Title: Proteins near a Myomaker 3M mutant in mouse myoblasts in growth medium, by APEX2 proximity labeling (1 to 171 of 685)

Myomaker is a membrane protein required for myoblast fusion. Mouse myoblasts in growth medium expressed a mutant form of Myomaker, designated 3M, fused to the peroxidase APEX2, which biotinylates nearby proteins when the labeling reaction is run. Streptavidin captures after labeling were compared with captures from cells not subjected to labeling.

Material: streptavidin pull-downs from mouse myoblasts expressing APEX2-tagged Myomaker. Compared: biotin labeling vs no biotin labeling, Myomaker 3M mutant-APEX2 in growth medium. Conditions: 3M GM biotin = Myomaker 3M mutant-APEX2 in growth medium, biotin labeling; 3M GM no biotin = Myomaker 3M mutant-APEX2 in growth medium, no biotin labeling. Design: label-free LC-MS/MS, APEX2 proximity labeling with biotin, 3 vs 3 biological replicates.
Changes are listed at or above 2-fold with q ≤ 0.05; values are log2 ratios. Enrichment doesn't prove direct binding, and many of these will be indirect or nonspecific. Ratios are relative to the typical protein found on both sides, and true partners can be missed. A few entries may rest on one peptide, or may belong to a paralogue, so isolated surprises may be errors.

Of 3562 proteins tested, 685 were enriched.

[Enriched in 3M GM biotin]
- Calu, Calumenin [O35887]  +11.7, 3/3 agree
- Lmf1, Lipase maturation factor 1 [Q3U3R4]  +9.4, 3/3 agree
- Ckap4, Cytoskeleton-associated protein 4 [Q8BMK4]  +9.3, 3/3 agree
- P4ha1, Prolyl 4-hydroxylase subunit alpha-1 [Q60715]  +8.9, 3/3 agree
- Erp44, Endoplasmic reticulum resident protein 44 [Q9D1Q6]  +8.6, 3/3 agree
- Itgb1, Integrin beta-1 [P09055]  +8.5, 3/3 agree
- Txndc5, Thioredoxin domain-containing protein 5 [Q91W90]  +8.2, 3/3 agree
- Fkbp10, Peptidyl-prolyl cis-trans isomerase FKBP10 [Q61576]  +8.0, 3/3 agree
- Ecm1, Extracellular matrix protein 1 [Q61508]  +7.9, 3/3 agree
- Lrpap1, Alpha-2-macroglobulin receptor-associated protein [P55302]  +7.9, 3/3 agree
- Asph, Aspartyl/asparaginyl beta-hydroxylase [Q8BSY0]  +7.9, 3/3 agree
- Ssc5d, Soluble scavenger receptor cysteine-rich domain-containing protein SSC5D [Q8BV57]  +7.8, 3/3 agree
- Rcn2, Reticulocalbin-2 [Q8BP92]  +7.7, 3/3 agree
- Mpc1, Mitochondrial pyruvate carrier 1 [P63030]  +7.7, 3/3 agree
- H6pd, GDH/6PGL endoplasmic bifunctional protein [Q8CFX1]  +7.7, 3/3 agree
- Lamc1, Laminin subunit gamma-1 [P02468]  +7.6, 3/3 agree
- Mia3, Transport and Golgi organization protein 1 homolog [Q8BI84]  +7.5, 3/3 agree
- Notch2, Neurogenic locus notch homolog protein 2 [O35516]  +7.5, 3/3 agree
- P4hb, Protein disulfide-isomerase [P09103]  +7.4, 3/3 agree
- Rcn1, Reticulocalbin-1 [Q05186]  +7.4, 3/3 agree
- Sigmar1, Sigma non-opioid intracellular receptor 1 [O55242]  +7.4, 3/3 agree
- Pdia4, Protein disulfide-isomerase A4 [P08003]  +7.3, 3/3 agree
- Pbxip1, Pre-B-cell leukemia transcription factor-interacting protein 1 [Q3TVI8]  +7.2, 3/3 agree
- Nenf, Neudesin [Q9CQ45]  +7.2, 3/3 agree
- Col5a1, Collagen alpha-1(V) chain [O88207]  +7.2, 3/3 agree
- Fn1, Fibronectin [P11276]  +7.2, 3/3 agree
- Tmem43, Transmembrane protein 43 [Q9DBS1]  +7.1, 3/3 agree
- Ganab, Neutral alpha-glucosidase AB [Q8BHN3]  +7.1, 3/3 agree
- P4ha2, Prolyl 4-hydroxylase subunit alpha-2 [Q60716]  +7.1, 3/3 agree
- Sparc, SPARC [P07214]  +7.0, 3/3 agree
- Cd109, CD109 antigen [Q8R422]  +6.9, 3/3 agree
- Dnajb12, DnaJ homolog subfamily B member 12 [Q9QYI4]  +6.9, 3/3 agree
- Suco, SUN domain-containing ossification factor [Q8C341]  +6.7, 3/3 agree
- Col12a1, Collagen alpha-1(XII) chain [Q60847]  +6.7, 3/3 agree
- P3h4, Endoplasmic reticulum protein SC65 [Q8K2B0]  +6.7, 3/3 agree
- Pofut2, GDP-fucose protein O-fucosyltransferase 2 [Q8VHI3]  +6.7, 3/3 agree
- Plod2, Procollagen-lysine,2-oxoglutarate 5-dioxygenase 2 [Q9R0B9]  +6.6, 3/3 agree
- Itga7, Integrin alpha-7 [Q61738]  +6.5, 3/3 agree
- Lamb1, Laminin subunit beta-1 [P02469]  +6.5, 3/3 agree
- Col1a2, Collagen alpha-2(I) chain [Q01149]  +6.5, 3/3 agree
- Tmem131, Transmembrane protein 131 [O70472]  +6.4, 3/3 agree
- Ptgs1, Prostaglandin G/H synthase 1 [P22437]  +6.2, 3/3 agree
- Bmp1, Bone morphogenetic protein 1 [P98063]  +6.1, 3/3 agree
- Cep170, Centrosomal protein of 170 kDa [Q6A065]  +6.0, 3/3 agree
- Uggt1, UDP-glucose:glycoprotein glucosyltransferase 1 [Q6P5E4]  +6.0, 3/3 agree
- Psap, Prosaposin [Q61207]  +6.0, 3/3 agree
- Tor3a, Torsin-3A [Q9ER38]  +5.9, 3/3 agree
- Crlf1, Cytokine receptor-like factor 1 [Q9JM58]  +5.9, 3/3 agree
- Gpc1, Glypican-1 [Q9QZF2]  +5.8, 3/3 agree
- Fbn1, Fibrillin-1 [Q61554]  +5.8, 3/3 agree
- Adam10, Disintegrin and metalloproteinase domain-containing protein 10 [O35598]  +5.8, 3/3 agree
- P3h1, Prolyl 3-hydroxylase 1 [Q3V1T4]  +5.8, 3/3 agree
- Cnpy3, Protein canopy homolog 3 [Q9DAU1]  +5.8, 3/3 agree
- Itgav, Integrin alpha-V [P43406]  +5.7, 3/3 agree
- Col18a1, Collagen alpha-1(XVIII) chain [P39061]  +5.7, 3/3 agree
- Lrp4, Low-density lipoprotein receptor-related protein 4 [Q8VI56]  +5.7, 3/3 agree
- Igf2r, Cation-independent mannose-6-phosphate receptor [Q07113]  +5.6, 3/3 agree
- Grem1, Gremlin-1 [O70326]  +5.6, 3/3 agree
- Rcn3, Reticulocalbin-3 [Q8BH97]  +5.6, 3/3 agree
- Tmed3, Transmembrane emp24 domain-containing protein 3 [Q78IS1]  +5.6, 3/3 agree
- Poglut3, Protein O-glucosyltransferase 3 [G5E897]  +5.6, 3/3 agree
- Manf, Mesencephalic astrocyte-derived neurotrophic factor [Q9CXI5]  +5.6, 3/3 agree
- Erlec1, Endoplasmic reticulum lectin 1 [Q8VEH8]  +5.5, 3/3 agree
- Nceh1, Neutral cholesterol ester hydrolase 1 [Q8BLF1]  +5.5, 3/3 agree
- Pdia3, Protein disulfide-isomerase A3 [P27773]  +5.5, 3/3 agree
- Syne3, Nesprin-3 [Q4FZC9]  +5.5, 3/3 agree
- Chid1, Chitinase domain-containing protein 1 [Q922Q9]  +5.5, 3/3 agree
- Ttc17, Tetratricopeptide repeat protein 17 [E9PVB5]  +5.5, 3/3 agree
- C1qtnf3, Complement C1q tumor necrosis factor-related protein 3 [Q9ES30]  +5.4, 3/3 agree
- Ogn, Mimecan [Q62000]  +5.4, 3/3 agree
- Col3a1, Collagen alpha-1(III) chain [P08121]  +5.3, 3/3 agree
- Tmed10, Transmembrane emp24 domain-containing protein 10 [Q9D1D4]  +5.3, 3/3 agree
- Ltbp1, Latent-transforming growth factor beta-binding protein 1 [Q8CG19]  +5.3, 3/3 agree
- Plod3, Multifunctional procollagen lysine hydroxylase and glycosyltransferase LH3 [Q9R0E1]  +5.3, 3/3 agree
- Poglut1, Protein O-glucosyltransferase 1 [Q8BYB9]  +5.3, 3/3 agree
- Txndc12, Thioredoxin domain-containing protein 12 [Q9CQU0]  +5.3, 3/3 agree
- Ppic, Peptidyl-prolyl cis-trans isomerase C [P30412]  +5.2, 3/3 agree
- Pdia6, Protein disulfide-isomerase A6 [Q922R8]  +5.2, 3/3 agree
- Itga5, Integrin alpha-5 [P11688]  +5.2, 3/3 agree
- Thbs2, Thrombospondin-2 [Q03350]  +5.2, 3/3 agree
- Adam17, Disintegrin and metalloproteinase domain-containing protein 17 [Q9Z0F8]  +5.2, 3/3 agree
- Slc25a15, Mitochondrial ornithine transporter 1 [Q9WVD5]  +5.2, 3/3 agree
- Eogt, EGF domain-specific O-linked N-acetylglucosamine transferase [Q8BYW9]  +5.1, 3/3 agree
- Tmed2, Transmembrane emp24 domain-containing protein 2 [Q9R0Q3]  +5.1, 3/3 agree
- Mlec, Malectin [Q6ZQI3]  +5.1, 3/3 agree

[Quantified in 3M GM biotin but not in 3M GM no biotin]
- Erp29, Endoplasmic reticulum resident protein 29 [P57759]  3/3 replicates
- Ero1a, ERO1-like protein alpha [Q8R180]  3/3 replicates
- Clcc1, Chloride channel CLIC-like protein 1 [Q99LI2]  3/3 replicates
- Atp6ap1, V-type proton ATPase subunit S1 [Q9R1Q9]  3/3 replicates
- Nucb2, Nucleobindin-2 [P81117]  3/3 replicates
- Igfbp2, Insulin-like growth factor-binding protein 2 [P47877]  3/3 replicates
- Mmp2, 72 kDa type IV collagenase [P33434]  3/3 replicates
- Col4a2, Collagen alpha-2(IV) chain [P08122]  3/3 replicates
- Plch1, 1-phosphatidylinositol 4,5-bisphosphate phosphodiesterase eta-1 [Q4KWH5]  3/3 replicates
- Mcfd2, Multiple coagulation factor deficiency protein 2 homolog [Q8K5B2]  3/3 replicates
- Emilin2, EMILIN-2 [Q8K482]  3/3 replicates
- Tpp1, Tripeptidyl-peptidase 1 [O89023]  3/3 replicates
- Igf1r, Insulin-like growth factor 1 receptor [Q60751]  3/3 replicates
- Sdf2l1, Stromal cell-derived factor 2-like protein 1 [Q9ESP1]  3/3 replicates
- Sulf1, Extracellular sulfatase Sulf-1 [Q8K007]  3/3 replicates
- Slc39a6, Zinc transporter ZIP6 [Q8C145]  3/3 replicates
- Clstn1, Calsyntenin-1 [Q9EPL2]  3/3 replicates
- Ogfod3, 2-oxoglutarate and iron-dependent oxygenase domain-containing protein 3 [Q9D136]  3/3 replicates
- Sod3, Extracellular superoxide dismutase [Cu-Zn] [O09164]  3/3 replicates
- Glb1, Beta-galactosidase [P23780]  3/3 replicates
- Nr0b1, Nuclear receptor subfamily 0 group B member 1 [Q61066]  3/3 replicates
- Itga6, Integrin alpha-6 [Q61739]  3/3 replicates
- Tmem259, Membralin [Q8CIV2]  3/3 replicates
- Golga5, Golgin subfamily A member 5 [Q9QYE6]  3/3 replicates
- Kcnh7, Voltage-gated inwardly rectifying potassium channel KCNH7 [Q9ER47]  3/3 replicates
- Omd, Osteomodulin [O35103]  3/3 replicates
- Slc44a2, Choline transporter-like protein 2 [Q8BY89]  3/3 replicates
- Spp1, Osteopontin [P10923]  3/3 replicates
- Lrrc17, Leucine-rich repeat-containing protein 17 [Q9CXD9]  3/3 replicates
- Itgb3, Integrin beta-3 [O54890]  3/3 replicates
- Gns, N-acetylglucosamine-6-sulfatase [Q8BFR4]  3/3 replicates
- Ctsl, Procathepsin L [P06797]  3/3 replicates
- Timp1, Metalloproteinase inhibitor 1 [P12032]  3/3 replicates
- Atf6b, Cyclic AMP-dependent transcription factor ATF-6 beta [O35451]  3/3 replicates
- Creld1, Protein disulfide isomerase Creld1 [Q91XD7]  3/3 replicates
- B2m, Beta-2-microglobulin [P01887]  3/3 replicates
- Hgf, Hepatocyte growth factor [Q08048]  3/3 replicates
- Pld3, 5'-3' exonuclease PLD3 [O35405]  3/3 replicates
- Grn, Progranulin [P28798]  3/3 replicates
- Emc10, ER membrane protein complex subunit 10 [Q3TAS6]  3/3 replicates
- Kct2, Keratinocyte-associated transmembrane protein 2 [Q8K201]  3/3 replicates
- Mgrn1, E3 ubiquitin-protein ligase MGRN1 [Q9D074]  3/3 replicates
- Sgcb, Beta-sarcoglycan [P82349]  3/3 replicates
- Tmx4, Thioredoxin-related transmembrane protein 4 [Q8C0L0]  3/3 replicates
- Cd82, CD82 antigen [P40237]  3/3 replicates
- Ptprk, Receptor-type tyrosine-protein phosphatase kappa [P35822]  3/3 replicates
- Scarb2, Lysosome membrane protein 2 [O35114]  3/3 replicates
- Sema3e, Semaphorin-3E [P70275]  3/3 replicates
- Col8a1, Collagen alpha-1(VIII) chain [Q00780]  3/3 replicates
- Nradd, Death domain-containing membrane protein NRADD [Q8CJ26]  3/3 replicates
- Gba1, Lysosomal acid glucosylceramidase [P17439]  3/3 replicates
- B4gat1, Beta-1,4-glucuronyltransferase 1 [Q8BWP8]  3/3 replicates
- Fut11, GDP-fucose protein O-fucosyltransferase 4 [Q8BHC9]  3/3 replicates
- Chrnb1, Acetylcholine receptor subunit beta [P09690]  3/3 replicates
- Prrg4, Transmembrane gamma-carboxyglutamic acid protein 4 [Q8BGN6]  3/3 replicates
- Tgfb2, Transforming growth factor beta-2 proprotein [P27090]  3/3 replicates
- Ptgfrn, Prostaglandin F2 receptor negative regulator [Q9WV91]  3/3 replicates
- Crispld2, Cysteine-rich secretory protein LCCL domain-containing 2 [Q8BZQ2]  3/3 replicates
- Atrn, Attractin [Q9WU60]  3/3 replicates
- Tusc3, Dolichyl-diphosphooligosaccharide--protein glycosyltransferase subunit TUSC3 [Q8BTV1]  3/3 replicates
- Bcap31, B-cell receptor-associated protein 31 [Q61335]  3/3 replicates
- Btd, Biotinidase [Q8CIF4]  3/3 replicates
- Itfg1, T-cell immunomodulatory protein [Q99KW9]  3/3 replicates
- Cp, Ceruloplasmin [Q61147]  3/3 replicates
- Efemp2, EGF-containing fibulin-like extracellular matrix protein 2 [Q9WVJ9]  3/3 replicates
- Mtx1, Metaxin-1 [P47802]  3/3 replicates
- Sema3a, Semaphorin-3A [O08665]  3/3 replicates
- Rnf170, E3 ubiquitin-protein ligase RNF170 [Q8CBG9]  3/3 replicates
- Cst3, Cystatin-C [P21460]  3/3 replicates
- Man2a2, Alpha-mannosidase 2x [Q8BRK9]  3/3 replicates
- Insr, Insulin receptor [P15208]  3/3 replicates
- Slc35c2, Solute carrier family 35 member C2 [Q8VCX2]  3/3 replicates
- Tex261, Protein TEX261 [Q62302]  3/3 replicates
- Ggh, Gamma-glutamyl hydrolase [Q9Z0L8]  3/3 replicates
- Endod1, Endonuclease domain-containing 1 protein [Q8C522]  3/3 replicates
- H1.8, Histone H1.8 [Q8VIK3]  3/3 replicates
- Loxl2, Lysyl oxidase homolog 2 [P58022]  3/3 replicates
- B3galnt1, UDP-GalNAc:beta-1,3-N-acetylgalactosaminyltransferase 1 [Q920V1]  3/3 replicates
- Heg1, Protein HEG homolog 1 [E9Q7X6]  3/3 replicates
- Mei1, Meiosis inhibitor protein 1 [Q9D4I2]  3/3 replicates
- Calcrl, Calcitonin gene-related peptide type 1 receptor [Q9R1W5]  3/3 replicates
- Evi2a, Protein EVI2A [P20934]  3/3 replicates
- Pkd2, Polycystin-2 [O35245]  3/3 replicates
- Twsg1, Twisted gastrulation protein homolog 1 [Q9EP52]  3/3 replicates
- Adam19, Disintegrin and metalloproteinase domain-containing protein 19 [O35674]  3/3 replicates
- Mansc1, MANSC domain-containing protein 1 [Q9CR33]  3/3 replicates

The strongest enrichment is for endoplasmic reticulum residents such as calumenin, ERp44, thioredoxin domain-containing protein 5 and prolyl 4-hydroxylases, together with secreted matrix proteins including fibronectin, laminin gamma-1 and collagen V. This suggests much of the mutant bait resides in the endoplasmic reticulum. Labeled proteins are neighbours of an overexpressed bait rather than confirmed interactors.